Title: Cer 19:1;O3/22:0

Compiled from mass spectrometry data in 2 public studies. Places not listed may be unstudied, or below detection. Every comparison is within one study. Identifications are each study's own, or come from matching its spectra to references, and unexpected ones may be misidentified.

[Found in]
skeletal muscle (Danio rerio) — 1 study
leaf (Lactuca sativa) — 1 study
leaf (Ocimum basilicum) — 1 study